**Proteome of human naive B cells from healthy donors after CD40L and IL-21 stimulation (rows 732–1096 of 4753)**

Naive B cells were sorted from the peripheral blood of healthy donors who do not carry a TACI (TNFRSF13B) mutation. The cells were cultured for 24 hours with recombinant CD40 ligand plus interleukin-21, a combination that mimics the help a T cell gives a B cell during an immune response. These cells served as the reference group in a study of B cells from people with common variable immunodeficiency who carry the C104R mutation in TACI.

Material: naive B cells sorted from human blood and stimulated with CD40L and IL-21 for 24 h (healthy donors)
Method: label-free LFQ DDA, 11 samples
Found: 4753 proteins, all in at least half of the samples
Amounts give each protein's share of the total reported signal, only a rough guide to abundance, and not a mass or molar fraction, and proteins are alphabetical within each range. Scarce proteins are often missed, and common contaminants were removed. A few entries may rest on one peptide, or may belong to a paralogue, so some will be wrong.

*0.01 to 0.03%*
ABCE1; ABCF1; ABCF2; ABHD14B; ACAA2; ACSL1; ACTR1A; ADAR; ADD1; AHSA1; AIFM1; AIP; AKAP2; ALDH16A1; ALOX5; ANP32B; ANP32E; ANXA1; APOC2; ARCN1; ARHGAP1; ARHGAP4; ARL6IP5; ATP5J.
ATP6V1B2; ATXN2L; BANK1; BAP18; BAZ1B; BCLAF1; BIN1; BOLA2; BTF3; C11orf31; C14orf166; CACYBP; CAD; CAPRIN1; CARS; CBL; CBR1; CBX5; CCAR2; CCS; CD180; CD40LG; CDC5L; CDV3.
CELF2; CHCHD3; CHCHD6; CHORDC1; CLIC4; CLINT1; CLTA; CMPK1; CNBP; CNOT1; COPE; COPS4; CORO1C; COX6B1; COX6C; CPNE1; CPNE3; CPSF6; CRIP1; CRKL; CRLF3; CROCC; CSNK2A1/CSNK2A3; CTBP1.
CTCF; CYC1; DCPS; DCTN1; DCTN2; DCXR; DDT/DDTL; DDX18; DDX19A; DDX23; DDX39A; DDX46; DEFA3/DEFA1; DIAPH1; DLAT; DNAJA2; DNAJC7; DOCK10; DOCK11; DPP3; DYNLL2; ECHDC1; EDF1; EEA1.
EIF1AY; EIF2S2; EIF3E; EIF3F; EIF3G; EIF3H; EIF3M; EIF4A2; EIF4E; EIF4H; EIF5B; EIF6; ELMO1; EPB41; EPS15; ERP44; ETF1; EXOC2; FAM107B; FAM49B; FARSB; FEN1; FH; FKBP1A.
FKBP3; FLII; FLNB; FLOT2; GAR1; GLYR1; GNA13; HARS; HDAC1; HIP1R; HIST1H1E; HIST1H2AC; HLA-DPA1; HLA-DPB1; HLA-DQA1; HMGCS1; HMGN4; HNRNPAB; HPRT1; HSD17B4; HSP90AB2P; HUWE1; HVCN1; IARS2.
IDH3B; IGLL5/IGLC1; IKZF3; IMPA1; IRF2BP2; IST1; ITGB2; ITPA; JAK1; KATNAL2; KRTDAP; KTN1; LAMP1; LAP3; LGALS1; LNPEP; LONP1; LRBA; LRRC47; LSM2; LYPLA1; MAGOHB; MAP2K2; MAPRE2.
MARS; MAT2B; MBNL1; ME2; MED6; METTL7A; MGMT; MNDA; MTAP; MTCH2; MTDH; MYL3/MYL1; MYO18A; MYO1C; MYO1E; NAA15; NAGK; NAP1L4; NAPA; NAT10; NDUFS1; NEK9; NME1; NOP2.
NSUN2; NUCB1; NUP133; NUP205; NUP214; NUP93; NUP98; OGT; OLA1; OPA1; PABPN1; PACSIN2; PAX5; PCMT1; PCNP; PDCD11; PDCD6; PDS5A; PDS5B; PFKP; PGLS; PITPNB; PLEK; POLR2B.
PPBP; PPIE; PPP1R12A; PPP1R7; PPP2CA; PPP3CA; PRPF40A; PRPF6; PRPSAP2; PRRC2C; PSAP; PSMA2; PSMB10; PSMB2; PSMB3; PSMC2; PSMC3; PSMC6; PSMD12; PSMD13; PSMD3; PSMD6; PSPC1; PTK2B.
PTPN1; PTPRCAP; PYGB; RAB10; RAB14; RAB1B; RAB21; RAB2A; RAB3GAP2; RAB5C; RAB6A; RAC1/RAC3; RAD50; RANGAP1; RARS; RASSF2; RAVER1; RBBP7; RBM12; RBM25; RBM3; RBM39; RBM4B; RCC1.
RNPEP; RPA2; RPA3; RPL36; RPL36AL; RPL38; RPN2; RPRD1B; RPS24; RPS27; RPS29; RPS6KA3; RRP12; RUFY1; S100A4; SAE1; SAMHD1; SAR1A; SART1; SART3; SASH3; SDHB; SEC13; SFN.
SKP1; SLC25A11; SLC25A24; SLC3A2; SLC9A3R1; SLIRP; SMAP2; SMARCA2; SMU1; SNRPA; SNRPF; SNX1; SNX3; SNX6; SOD2; SPCS2; SQSTM1; SRP68; SRP72; SRP9; SRSF10; SRSF6; SSBP1; STAT6.
STK24; STRBP; STX4; SUCLA2; SUCLG2; SUGT1; SUN2; SUPT5H; SYNGR2; TARDBP; TBCA; TBL1XR1; TCEA1; TCEB2; TECR; TIMM9; TMED10; TNFAIP8; TOMM34; TOMM70A; TOR1AIP1; TPD52L2; TPP1; TPP2.
TRAF3IP3; TROVE2; TSN; TSNAX/DISC1; TSTD1; TUBA4A; TUBB8; TXNDC5; TXNL1; TXNRD1; UBAP2L; UBE2L3; UBLCP1; UBR4; UGGT1; UPF1; UQCRFS1/UQCRFS1P1; USO1; USP14; VAPA; VDAC3; VPS35; VPS4B; WAS.
XRN2; YWHAH; ZC3HAV1; ZNF207; ZNF512.